Title: Mus musculus Ighv1-82 (Immunoglobulin heavy variable 1-82)

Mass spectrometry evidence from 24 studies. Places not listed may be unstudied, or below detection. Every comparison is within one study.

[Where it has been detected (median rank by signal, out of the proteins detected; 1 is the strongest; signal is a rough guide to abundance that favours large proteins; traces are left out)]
- bloodstream-form parasites (Trypanosoma brucei brucei with Mus musculus); rank 160 of 5300 (1 study)
- blood serum; rank 140 of 660 (2 studies)
- efferent mesenteric lymph; rank 110 of 350 (1 study)
- peritoneal fluid; rank 75 of 160 (1 study)
- afferent mesenteric lymph; rank 120 of 330 (1 study)
- cerebrospinal fluid; rank 380 of 1900 (3 studies, 100 to 620)
- synovial fluid; rank 510 of 2000 (1 study)
- intestine; rank 1500 of 4500 (1 study)
- heart; rank 2300 of 5100 (4 studies, 1700 to 3800)
- thoracic aorta; rank 2800 of 7900 (1 study)
- right ventricle; rank 2300 of 3500 (2 studies, 1300 to 3400)
- small intestine epithelium; rank 2800 of 4900 (1 study)
- hippocampus; rank 4700 of 6800 (1 study)
- spleen; rank 4900 of 7200 (2 studies, 4200 to 5600)

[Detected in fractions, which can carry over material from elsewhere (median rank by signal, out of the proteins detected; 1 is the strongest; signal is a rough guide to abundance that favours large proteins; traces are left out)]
- blood serum, chylomicrons; rank 38 of 320 (1 study)
- blood plasma, depleted of abundant proteins; rank 33 of 120 (1 study)
- blood serum, VLDL; rank 120 of 960 (1 study)

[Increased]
- high-fat diet vs regular chow diet, 3 months, in aorta of Ldlr-deficient mice: 2× (n=4)
- high-fat diet vs regular chow diet, 6 months, in aorta of Ldlr-deficient mice: 3.1× (n=4)
- 12 days after Trypanosoma brucei brucei infection vs before infection, in control Black mice, in blood plasma of C57BL/6 (Black) mice: 5.3× (n=3)
- 12 days after Trypanosoma brucei brucei infection vs before infection, in haptoglobin-knockout mice, in blood plasma of haptoglobin-knockout mice: 22× (n=3)
- cerulein-induced acute pancreatitis vs sham, in pancreas of mice: 2.4× (n=6)

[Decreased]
- pexidartinib (PLX3397) microglia depletion vs untreated control, in cerebrospinal fluid of 3-month-old C57BL/6J mice: 2.1× (n=9)